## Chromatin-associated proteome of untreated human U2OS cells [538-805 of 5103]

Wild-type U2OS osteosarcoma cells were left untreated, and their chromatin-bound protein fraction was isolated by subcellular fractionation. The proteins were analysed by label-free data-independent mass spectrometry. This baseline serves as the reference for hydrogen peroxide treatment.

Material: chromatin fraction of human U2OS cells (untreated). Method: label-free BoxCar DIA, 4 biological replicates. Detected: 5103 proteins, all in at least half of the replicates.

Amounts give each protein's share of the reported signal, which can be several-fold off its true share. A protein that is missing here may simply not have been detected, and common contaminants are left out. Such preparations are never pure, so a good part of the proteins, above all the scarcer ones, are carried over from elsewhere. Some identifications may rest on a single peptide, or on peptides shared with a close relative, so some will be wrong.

Symbol	Protein	Abundance (%)	Found in	Usual location
DYNLL1/DYNLL2	Dynein light chain 1, cytoplasmic	0.027	4/4	cytoplasm and cytoskeleton
EIF4H	Eukaryotic translation initiation factor 4H	0.027	4/4	cytoplasm and perinuclear region
G3BP1	Ras GTPase-activating protein-binding protein 1	0.027	4/4	cytoplasm and cytosol
EIF3A	Eukaryotic translation initiation factor 3 subunit A	0.027	4/4	cytoplasm
NUP214	Nuclear pore complex protein Nup214	0.027	4/4	nucleus and nuclear pore complex
PTBP1	Polypyrimidine tract-binding protein 1	0.027	4/4	nucleus
TAGLN2	Transgelin-2	0.027	4/4	
PFN1	Profilin-1	0.026	4/4	cytoplasm and cytoskeleton
CPSF3	Cleavage and polyadenylation specificity factor subunit 3	0.026	4/4	nucleus
BAZ1A	Bromodomain adjacent to zinc finger domain protein 1A	0.026	4/4	nucleus
NUP85	Nuclear pore complex protein Nup85	0.026	4/4	nucleus and nuclear pore complex
RPS6	Small ribosomal subunit protein eS6	0.026	4/4	cytoplasm and nucleus
CKAP4	Cytoskeleton-associated protein 4	0.026	4/4	endoplasmic reticulum and cell membrane
ZC3H11B/ZC3H11A	Zinc finger CCCH domain-containing protein 11B	0.026	4/4	
SUGP2	SURP and G-patch domain-containing protein 2	0.026	4/4	nucleus
RBM15B/RBM15	Putative RNA-binding protein 15B	0.026	4/4	nucleus and nucleoplasm
CAPZB	F-actin-capping protein subunit beta	0.026	4/4	cytoplasm and cytoskeleton
EXOSC7	Exosome complex component RRP42	0.026	4/4	nucleus and nucleolus
ERP29	Endoplasmic reticulum resident protein 29	0.026	4/4	endoplasmic reticulum and melanosome
USP39	Ubiquitin carboxyl-terminal hydrolase 39	0.026	4/4	nucleus
ZC3H18	Zinc finger CCCH domain-containing protein 18	0.026	4/4	nucleus
SEC13	Protein SEC13 homolog	0.026	4/4	cytoplasmic vesicle and copii-coated vesicle membrane
CRNKL1	Crooked neck-like protein 1	0.026	4/4	nucleus
LBR	Delta(14)-sterol reductase LBR	0.026	4/4	nucleus and endoplasmic reticulum
BSG	Basigin	0.025	4/4	melanosome and cell membrane
ATP1B1	Sodium/potassium-transporting ATPase subunit beta-1	0.025	4/4	cell membrane and apical cell membrane
FUBP1	Far upstream element-binding protein 1	0.025	4/4	nucleus
DNAJA2	DnaJ homolog subfamily A member 2	0.025	4/4	membrane
XAB2	Pre-mRNA-splicing factor SYF1	0.025	4/4	nucleus
TAF15	TATA-binding protein-associated factor 2N	0.025	4/4	nucleus and cytoplasm
RRP12	RRP12-like protein	0.025	4/4	nucleus and nucleolus
TLN1	Talin-1	0.025	4/4	cell projection and ruffle membrane
PDIA6	Protein disulfide-isomerase A6	0.025	4/4	endoplasmic reticulum and cell membrane
DDOST	Dolichyl-diphosphooligosaccharide--protein glycosyltransferase 48 kDa subunit	0.025	4/4	endoplasmic reticulum
STIP1	Stress-induced-phosphoprotein 1	0.025	4/4	cytoplasm and nucleus
SUV39H1	Histone-lysine N-methyltransferase SUV39H1	0.025	4/4	nucleus and nucleoplasm
CFL1/CFL2	Cofilin-1	0.025	4/4	nucleus and cytoplasm
RPL6	Large ribosomal subunit protein eL6	0.025	4/4	cytoplasm and cytosol
AATF	Protein AATF	0.025	4/4	nucleus and nucleolus
CBX3	Chromobox protein homolog 3	0.025	4/4	nucleus
NUP155	Nuclear pore complex protein Nup155	0.024	4/4	nucleus and nuclear pore complex
CCT4	T-complex protein 1 subunit delta	0.024	4/4	cytoplasm and melanosome
GIGYF2	GRB10-interacting GYF protein 2	0.024	4/4	
EMG1	Ribosomal RNA small subunit methyltransferase NEP1	0.024	4/4	nucleus and nucleolus
CPSF4	Cleavage and polyadenylation specificity factor subunit 4	0.024	4/4	nucleus
MOGS	Mannosyl-oligosaccharide glucosidase	0.024	4/4	endoplasmic reticulum
WDR75	WD repeat-containing protein 75	0.024	4/4	nucleus and nucleolus
YES1/SRC	Tyrosine-protein kinase Yes	0.024	4/4	cell membrane and cytoplasm
SSR1	Translocon-associated protein subunit alpha	0.024	4/4	endoplasmic reticulum
CBX5	Chromobox protein homolog 5	0.024	4/4	nucleus and chromosome
RBBP7	Histone-binding protein RBBP7	0.024	4/4	nucleus
DDB2	DNA damage-binding protein 2	0.024	4/4	nucleus and chromosome
UTP25	U3 small nucleolar RNA-associated protein 25 homolog	0.024	4/4	nucleus and nucleolus
RPA2	Replication protein A 32 kDa subunit	0.024	4/4	nucleus and pml body
SEPTIN2	Septin-2	0.024	4/4	cytoplasm and cytoskeleton
SYF2	Pre-mRNA-splicing factor SYF2	0.024	4/4	nucleus
EXOSC8	Exosome complex component RRP43	0.024	4/4	cytoplasm and nucleus
G3BP2	Ras GTPase-activating protein-binding protein 2	0.023	4/4	cytoplasm and stress granule
FEN1	Flap endonuclease 1	0.023	4/4	nucleus and nucleolus
KAT7	Histone acetyltransferase KAT7	0.023	4/4	nucleus and chromosome
RCC2	Protein RCC2	0.023	4/4	nucleus and nucleolus
KPNA6	Importin subunit alpha-7	0.023	4/4	
PWP1	Periodic tryptophan protein 1 homolog	0.023	4/4	nucleus and nucleolus
SCAF8	SR-related and CTD-associated factor 8	0.023	4/4	nucleus
SET	Protein SET	0.023	4/4	cytoplasm and cytosol
ATP5F1A	ATP synthase F(1) complex subunit alpha, mitochondrial	0.023	4/4	mitochondrion and cell membrane
SPECC1L	Cytospin-A	0.023	4/4	cytoplasm and cytoskeleton
CTDSPL2	CTD small phosphatase-like protein 2	0.023	4/4	
DHX33	ATP-dependent RNA helicase DHX33	0.023	4/4	nucleus and nucleolus
EIF5B	Eukaryotic translation initiation factor 5B	0.023	4/4	cytoplasm
PPP2CB/PPP2CA	Serine/threonine-protein phosphatase 2A catalytic subunit beta isoform	0.023	4/4	cytoplasm and nucleus
SIN3A	Paired amphipathic helix protein Sin3a	0.023	4/4	nucleus and nucleolus
IQGAP1/IQGAP2/IQGAP3	Ras GTPase-activating-like protein IQGAP1	0.023	4/4	cell membrane and nucleus
JADE1/JADE3	Protein Jade-1	0.023	4/4	nucleus and chromosome
THOC7	THO complex subunit 7	0.023	4/4	cytoplasm and nucleus
PPWD1	Peptidylprolyl isomerase domain and WD repeat-containing protein 1	0.023	4/4	nucleus
RPS2	Small ribosomal subunit protein uS5	0.023	4/4	cytoplasm and nucleus
DNAJC10	DnaJ homolog subfamily C member 10	0.023	4/4	endoplasmic reticulum
DPF2	Zinc finger protein ubi-d4	0.023	4/4	nucleus and cytoplasm
DDX49	Probable ATP-dependent RNA helicase DDX49	0.023	4/4	nucleus and nucleolus
ESYT1	Extended synaptotagmin-1	0.023	4/4	endoplasmic reticulum and cell membrane
CAPRIN1	Caprin-1	0.023	4/4	cytoplasm and cytoplasmic ribonucleoprotein granule
RBM7	RNA-binding protein 7	0.023	4/4	nucleus and nucleoplasm
RPS14	Small ribosomal subunit protein uS11	0.022	4/4	cytoplasm and nucleus
INCENP	Inner centromere protein	0.022	4/4	nucleus and chromosome
P4HA2	Prolyl 4-hydroxylase subunit alpha-2	0.022	4/4	endoplasmic reticulum
CCDC71	Coiled-coil domain-containing protein 71	0.022	4/4	
BRD1	Bromodomain-containing protein 1	0.022	4/4	nucleus and chromosome
RFC2	Replication factor C subunit 2	0.022	4/4	nucleus
AAAS	Aladin	0.022	4/4	nucleus and nuclear pore complex
YTHDC1	YTH domain-containing protein 1	0.022	4/4	nucleus
TIAL1	Nucleolysin TIAR	0.022	4/4	nucleus and cytoplasm
MRPS2	Small ribosomal subunit protein uS2m	0.022	4/4	mitochondrion
ABLIM1	Actin-binding LIM protein 1	0.022	4/4	cytoplasm and cytoskeleton
PLRG1	Pleiotropic regulator 1	0.022	4/4	nucleus
POLR2L	DNA-directed RNA polymerases I, II, and III subunit RPABC5	0.022	4/4	nucleus and nucleolus
VASP	Vasodilator-stimulated phosphoprotein	0.022	4/4	cytoplasm and cytoskeleton
SCAF11	Protein SCAF11	0.022	4/4	nucleus
NKRF	NF-kappa-B-repressing factor	0.022	4/4	nucleus and nucleolus
HSPD1	60 kDa heat shock protein, mitochondrial	0.022	4/4	mitochondrion
SNRPE	Small nuclear ribonucleoprotein E	0.022	4/4	cytoplasm and cytosol
EIF3F	Eukaryotic translation initiation factor 3 subunit F	0.022	4/4	cytoplasm
DDX10	Probable ATP-dependent RNA helicase DDX10	0.022	4/4	cytoplasm and nucleus
EIF3L	Eukaryotic translation initiation factor 3 subunit L	0.022	4/4	cytoplasm
THOC1	THO complex subunit 1	0.022	4/4	nucleus and nucleoplasm
CNN3	Calponin-3	0.022	4/4	
SYMPK	Symplekin	0.022	4/4	cytoplasm and cytoskeleton
HP1BP3	Heterochromatin protein 1-binding protein 3	0.022	4/4	nucleus and chromosome
POM121C/POM121	Nuclear envelope pore membrane protein POM 121C	0.022	4/4	nucleus and nuclear pore complex
PPP1R12A	Protein phosphatase 1 regulatory subunit 12A	0.022	4/4	cytoplasm and cytoskeleton
DDX52	Probable ATP-dependent RNA helicase DDX52	0.021	4/4	nucleus and nucleolus
EIF3C	Eukaryotic translation initiation factor 3 subunit C	0.021	4/4	cytoplasm
CENPC	Centromere protein C	0.021	4/4	nucleus and chromosome
HSD17B4	Peroxisomal multifunctional enzyme type 2	0.021	4/4	peroxisome
MYL12B/MYL12A	Myosin regulatory light chain 12B	0.021	4/4	
ISY1	Pre-mRNA-splicing factor ISY1 homolog	0.021	4/4	nucleus
KIF4A	Chromosome-associated kinesin KIF4A	0.021	4/4	nucleus and cytoplasm
SKP1	S-phase kinase-associated protein 1	0.021	4/4	
DHX8	ATP-dependent RNA helicase DHX8	0.021	4/4	nucleus
LSM7	U6 snRNA-associated Sm-like protein LSm7	0.021	4/4	nucleus
NME1	Nucleoside diphosphate kinase A	0.021	4/4	cytoplasm and nucleus
BAG2	BAG family molecular chaperone regulator 2	0.021	4/4	
AGPS	Alkyldihydroxyacetonephosphate synthase, peroxisomal	0.021	4/4	peroxisome
TIMM13	Mitochondrial import inner membrane translocase subunit Tim13	0.021	4/4	mitochondrion
SNRPB/SNRPN	Small nuclear ribonucleoprotein-associated proteins B and B'	0.021	4/4	cytoplasm and cytosol
CDK1	Cyclin-dependent kinase 1	0.021	4/4	nucleus and cytoplasm
RSF1	Remodeling and spacing factor 1	0.021	4/4	nucleus
SCG3	Secretogranin-3	0.021	4/4	cytoplasmic vesicle and secretory vesicle
MCM7	DNA replication licensing factor MCM7	0.021	4/4	nucleus and chromosome
FCF1	rRNA-processing protein FCF1 homolog	0.021	4/4	nucleus and nucleolus
RPL13A	Large ribosomal subunit protein uL13	0.021	4/4	cytoplasm
CTBP2/CTBP1	C-terminal-binding protein 2	0.02	4/4	nucleus and synapse
NXT1	NTF2-related export protein 1	0.02	4/4	nucleus and cytoplasm
SEPTIN10	Septin-10	0.02	4/4	cytoplasm and cytoskeleton
MCM6	DNA replication licensing factor MCM6	0.02	4/4	nucleus and chromosome
CDK11B/CDK11A	Cyclin-dependent kinase 11B	0.02	4/4	cytoplasm and nucleus
RBM12B	RNA-binding protein 12B	0.02	4/4	
NUP188	Nucleoporin NUP188	0.02	4/4	nucleus and nuclear pore complex
USP7	Ubiquitin carboxyl-terminal hydrolase 7	0.02	4/4	nucleus and cytoplasm
RBM19	Probable RNA-binding protein 19	0.02	4/4	nucleus and nucleolus
RPL18A	Large ribosomal subunit protein eL20	0.02	4/4	cytoplasm
GNB2	Guanine nucleotide-binding protein G(I)/G(S)/G(T) subunit beta-2	0.02	4/4	cytoplasm and perinuclear region
VCL	Vinculin	0.02	4/4	cell membrane and cell junction
KTN1	Kinectin	0.02	4/4	endoplasmic reticulum
WDR46	WD repeat-containing protein 46	0.02	4/4	nucleus and nucleolus
USP3	Ubiquitin carboxyl-terminal hydrolase 3	0.02	4/4	nucleus and cytoplasm
RAMAC	RNA guanine-N7 methyltransferase activating subunit	0.02	4/4	nucleus
POLR1A	DNA-directed RNA polymerase I subunit RPA1	0.02	4/4	nucleus and nucleolus
MTA3	Metastasis-associated protein MTA3	0.02	4/4	nucleus and cytoplasm
CRTAP	Cartilage-associated protein	0.02	4/4	secreted and extracellular space
RPL19	Large ribosomal subunit protein eL19	0.02	4/4	cytoplasm
DHX37	Probable ATP-dependent RNA helicase DHX37	0.02	4/4	nucleus and nucleolus
PLCL2	Inactive phospholipase C-like protein 2	0.02	4/4	cytoplasm
EED	Polycomb protein EED	0.02	4/4	nucleus and chromosome
ADD3	Gamma-adducin	0.019	4/4	cytoplasm and cytoskeleton
RBX1	E3 ubiquitin-protein ligase RBX1	0.019	4/4	cytoplasm and nucleus
RPL34	Large ribosomal subunit protein eL34	0.019	4/4	cytoplasm and cytosol
BYSL	Bystin	0.019	4/4	cytoplasm and nucleus
CSNK2A1	Casein kinase II subunit alpha	0.019	4/4	nucleus
NEU1	Sialidase-1	0.019	4/4	lysosome and cell membrane
YBX3/YBX1/YBX2	Y-box-binding protein 3	0.019	4/4	cytoplasm and nucleus
EIF3D	Eukaryotic translation initiation factor 3 subunit D	0.019	4/4	cytoplasm
CTCF	Transcriptional repressor CTCF	0.019	4/4	nucleus and nucleoplasm
POLR2H	DNA-directed RNA polymerases I, II, and III subunit RPABC3	0.019	4/4	nucleus and nucleolus
HMBOX1	Homeobox-containing protein 1	0.019	4/4	nucleus and cytoplasm
EIF4G1	Eukaryotic translation initiation factor 4 gamma 1	0.019	4/4	cytoplasm and nucleus
CDC40	Pre-mRNA-processing factor 17	0.019	4/4	nucleus
RPL24	Large ribosomal subunit protein eL24	0.019	4/4	cytoplasm
P3H1/P3H2	Prolyl 3-hydroxylase 1	0.019	4/4	endoplasmic reticulum and secreted
RPS26/RPS26P11	Small ribosomal subunit protein eS26	0.019	4/4	cytoplasm and cytosol
TASOR	Protein TASOR	0.019	4/4	nucleus and chromosome
PTGES3	Prostaglandin E synthase 3	0.019	4/4	cytoplasm
SSR4	Translocon-associated protein subunit delta	0.019	4/4	endoplasmic reticulum
PAF1	RNA polymerase II-associated factor 1 homolog	0.019	4/4	nucleus
GTF3C1	General transcription factor 3C polypeptide 1	0.019	4/4	nucleus
MPHOSPH8	M-phase phosphoprotein 8	0.019	4/4	nucleus and chromosome
BRWD3/PHIP/BRWD1	Bromodomain and WD repeat-containing protein 3	0.018	4/4	
CTNNB1	Catenin beta-1	0.018	4/4	cytoplasm and nucleus
EML6	Echinoderm microtubule-associated protein-like 6	0.018	4/4	cytoplasm and cytoskeleton
AKAP8	A-kinase anchor protein 8	0.018	4/4	nucleus and nucleolus
SEC22B	Vesicle-trafficking protein SEC22b	0.018	4/4	endoplasmic reticulum and Golgi
CCT2	T-complex protein 1 subunit beta	0.018	4/4	cytoplasm
JUP	Junction plakoglobin	0.018	4/4	cell junction and adherens junction
DARS2	Aspartate--tRNA ligase, mitochondrial	0.018	4/4	mitochondrion
SMARCE1	SWI/SNF-related matrix-associated actin-dependent regulator of chromatin subfamily E member 1	0.018	4/4	nucleus
LASP1	LIM and SH3 domain protein 1	0.018	4/4	cytoplasm and cell cortex
NIPSNAP1	Protein NipSnap homolog 1	0.018	4/4	mitochondrion
DARS1	Aspartate--tRNA ligase, cytoplasmic	0.018	4/4	cytoplasm and cytosol
AHNAK2	Protein AHNAK2	0.018	4/4	nucleus
SNRPB2	U2 small nuclear ribonucleoprotein B''	0.018	4/4	nucleus
STRBP	Spermatid perinuclear RNA-binding protein	0.018	4/4	cytoplasm
TUBA3E/TUBA1A	Tubulin alpha-3E chain	0.018	4/4	cytoplasm and cytoskeleton
CSNK1A1	Casein kinase I isoform alpha	0.018	4/4	cytoplasm and cytoskeleton
SLC3A2	Amino acid transporter heavy chain SLC3A2	0.018	4/4	apical cell membrane and cell membrane
CTNND1	Catenin delta-1	0.018	4/4	cell junction and adherens junction
HDAC3/HDAC1/HDAC2	Histone deacetylase 3	0.018	4/4	nucleus and chromosome
CLTA	Clathrin light chain A	0.018	4/4	cytoplasmic vesicle membrane and membrane
ZMYND8	MYND-type zinc finger-containing chromatin reader ZMYND8	0.018	4/4	nucleus and chromosome
P4HA1	Prolyl 4-hydroxylase subunit alpha-1	0.017	4/4	endoplasmic reticulum
SEC23A/SEC23B	Protein transport protein Sec23A	0.017	4/4	cytoplasmic vesicle and copii-coated vesicle membrane
PDGFRB/MAPK3/MAPK1	Platelet-derived growth factor receptor beta	0.017	4/4	cell membrane and cytoplasmic vesicle
PRPF31	U4/U6 small nuclear ribonucleoprotein Prp31	0.017	4/4	nucleus and cajal body
HSPA9	Stress-70 protein, mitochondrial	0.017	4/4	mitochondrion and nucleus
RNMT	mRNA cap guanine-N(7) methyltransferase	0.017	4/4	nucleus
HIP1R	Huntingtin-interacting protein 1-related protein	0.017	4/4	cytoplasm and perinuclear region
PLEC	Plectin	0.017	4/4	cytoplasm and cytoskeleton
SAP18	Histone deacetylase complex subunit SAP18	0.017	4/4	nucleus and cytoplasm
EXOSC6	Exosome complex component MTR3	0.017	4/4	cytoplasm and nucleus
CD44	CD44 antigen	0.017	4/4	cell membrane and cell projection
CSRP2	Cysteine and glycine-rich protein 2	0.017	4/4	nucleus
MIF	Macrophage migration inhibitory factor	0.017	4/4	secreted and cytoplasm
CYB5R3	NADH-cytochrome b5 reductase 3	0.017	4/4	endoplasmic reticulum and mitochondrion
CPOX	Oxygen-dependent coproporphyrinogen-III oxidase, mitochondrial	0.017	4/4	mitochondrion
SUDS3	Sin3 histone deacetylase corepressor complex component SDS3	0.017	4/4	nucleus
TWF1	Twinfilin-1	0.017	4/4	cytoplasm and cytoskeleton
KBTBD3	Kelch repeat and BTB domain-containing protein 3	0.017	4/4	
ESF1	ESF1 homolog	0.017	4/4	nucleus and nucleolus
CANX	Calnexin	0.017	4/4	endoplasmic reticulum and mitochondrion
CYFIP1	Cytoplasmic FMR1-interacting protein 1	0.017	4/4	cytoplasm and perinuclear region
NEDD8	Ubiquitin-like protein NEDD8	0.017	4/4	nucleus
AP1M1	AP-1 complex subunit mu-1	0.017	4/4	Golgi and cytoplasmic vesicle
PCM1	Pericentriolar material 1 protein	0.017	4/4	cytoplasm and cytoskeleton
ARID1B	AT-rich interactive domain-containing protein 1B	0.017	4/4	nucleus
CELF2/CELF1	CUGBP Elav-like family member 2	0.017	4/4	nucleus and cytoplasm
SMARCD3/SMARCD1	SWI/SNF-related matrix-associated actin-dependent regulator of chromatin subfamily D member 3	0.017	4/4	nucleus
LRRC59	Leucine-rich repeat-containing protein 59	0.017	4/4	microsome membrane and endoplasmic reticulum
URB2	Unhealthy ribosome biogenesis protein 2 homolog	0.017	4/4	nucleus and nucleolus
KIN	DNA/RNA-binding protein KIN17	0.017	4/4	nucleus and cytoplasm
HSD17B10	3-hydroxyacyl-CoA dehydrogenase type-2	0.017	4/4	mitochondrion
ARPC1B	Actin-related protein 2/3 complex subunit 1B	0.017	4/4	cytoplasm and cytoskeleton
HK1	Hexokinase-1	0.017	4/4	mitochondrion and cytoplasm
POLR2D	DNA-directed RNA polymerase II subunit RPB4	0.017	4/4	nucleus
UTP20	Small subunit processome component 20 homolog	0.016	4/4	nucleus and nucleolus
SEPTIN11	Septin-11	0.016	4/4	cytoplasm and cytoskeleton
VIRMA	Protein virilizer homolog	0.016	4/4	nucleus and nucleoplasm
PAXBP1	PAX3- and PAX7-binding protein 1	0.016	4/4	nucleus
QARS1	Glutamine--tRNA ligase	0.016	4/4	cytoplasm and cytosol
THOC5	THO complex subunit 5	0.016	4/4	nucleus and cytoplasm
URB1	Nucleolar pre-ribosomal-associated protein 1	0.016	4/4	nucleus and nucleolus
CSDE1	Cold shock domain-containing protein E1	0.016	4/4	cytoplasm and stress granule
RALA/RALB	Ras-related protein Ral-A	0.016	4/4	cell membrane and cleavage furrow
CMTR1	Cap-specific mRNA (nucleoside-2'-O-)-methyltransferase 1	0.016	4/4	nucleus
KARS1	Lysine--tRNA ligase	0.016	4/4	cytoplasm and cytosol
CENPN	Centromere protein N	0.016	4/4	nucleus and chromosome
H1-0	Histone H1.0	0.016	4/4	nucleus and chromosome
BPTF	Nucleosome-remodeling factor subunit BPTF	0.016	4/4	cytoplasm and nucleus
SUV39H2	Histone-lysine N-methyltransferase SUV39H2	0.016	4/4	nucleus and chromosome
MEPCE	7SK snRNA methylphosphate capping enzyme	0.016	4/4	nucleus
POLR1B	DNA-directed RNA polymerase I subunit RPA2	0.016	4/4	nucleus and nucleolus
UTRN	Utrophin	0.016	4/4	postsynaptic cell membrane and cytoplasm
XRCC1	DNA repair protein XRCC1	0.016	4/4	nucleus and chromosome
TUFM	Elongation factor Tu, mitochondrial	0.016	4/4	mitochondrion
AFDN	Afadin	0.016	4/4	cell junction and adherens junction
ARHGAP29	Rho GTPase-activating protein 29	0.016	4/4	
DLG1	Disks large homolog 1	0.016	4/4	cell membrane and basolateral cell membrane
SMARCD1	SWI/SNF-related matrix-associated actin-dependent regulator of chromatin subfamily D member 1	0.016	4/4	nucleus
DNAJA1	DnaJ homolog subfamily A member 1	0.016	4/4	membrane and cytoplasm
DIS3	Exosome complex exonuclease RRP44	0.016	4/4	cytoplasm and nucleus
MAPK1	Mitogen-activated protein kinase 1	0.016	4/4	cytoplasm and cytoskeleton
CENPP	Centromere protein P	0.016	4/4	nucleus and chromosome
PAICS	Bifunctional phosphoribosylaminoimidazole carboxylase/phosphoribosylaminoimidazole succinocarboxamide synthetase	0.016	4/4	
FILIP1L	Filamin A-interacting protein 1-like	0.016	2/4	cytoplasm and membrane
MRPL19	Large ribosomal subunit protein bL19m	0.016	4/4	mitochondrion
TOR1AIP1	Torsin-1A-interacting protein 1	0.016	4/4	nucleus
TUBB4B	Tubulin beta-4B chain	0.016	4/4	cytoplasm and cytoskeleton
DMAP1	DNA methyltransferase 1-associated protein 1	0.016	4/4	nucleus and cytoplasm
GDI1/GDI2	Rab GDP dissociation inhibitor alpha	0.016	4/4	cytoplasm and Golgi
SNRPD1	Small nuclear ribonucleoprotein Sm D1	0.016	4/4	cytoplasm and cytosol